PSMD8 (26S proteasome non-ATPase regulatory subunit 8) in Sus scrofa [A0A287B5Q7]

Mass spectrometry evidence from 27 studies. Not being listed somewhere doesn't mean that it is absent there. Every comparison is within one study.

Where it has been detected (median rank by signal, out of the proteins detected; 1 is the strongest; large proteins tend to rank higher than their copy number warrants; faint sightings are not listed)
- pancreatic ductal organoids | rank 620 of 8300 (1 study)
- pituitary gland | rank 660 of 6400 (1 study)
- heart | rank 420 of 2400 (1 study)
- lung | rank 670 of 2800 (2 studies, 380 to 960)
- heart left ventricle | rank 870 of 3500 (1 study)
- liver | rank 1100 of 5600 (1 study)
- pancreas | rank 1200 of 6500 (2 studies, 1200 to 1300)
- cerebral cortex | rank 1300 of 4600 (1 study)
- lung | rank 1200 of 4200 (2 studies, 1100 to 1300)
- caudate nucleus | rank 1400 of 5100 (1 study)
- ileum | rank 1100 of 3300 (1 study)
- endometrium | rank 1400 of 5100 (1 study)
- longissimus dorsi muscle | rank 1400 of 5100 (1 study)
- skeletal muscle | rank 1200 of 3000 (1 study)
- sperm | rank 840 of 1500 (2 studies, 820 to 860)
- IPEC-J2 cells | rank 990 of 2000 (1 study)
- IPEC-J2 cells (Sus scrofa with Salmonella enterica) | rank 1000 of 2100 (1 study)
- peripheral blood mononuclear cells | rank 1400 of 2800 (1 study)
- airway leukocytes | rank 1300 of 2400 (1 study)
- vocal fold | rank 1100 of 1600 (1 study)
- kidney | rank 1600 of 3300 (1 study)
- lung upper lobe | rank 1500 of 2900 (1 study)
- lung lower lobe | rank 1600 of 3200 (1 study)
- breast | rank 1400 of 2200 (1 study)
- jejunum | rank 1900 of 3500 (1 study)
- artery | rank 1500 of 2100 (1 study)
- cecum | rank 2000 of 3500 (1 study)
- anterior pituitary cells | rank 2700 of 6400 (1 study)
- granulosa cells | rank 2200 of 3700 (2 studies, 1900 to 2600)

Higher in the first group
- 6 months vs 0 months old, small-body Lijiang pigs [longissimus dorsi muscle of small-body Lijiang pigs]: 1.8-fold (n=3)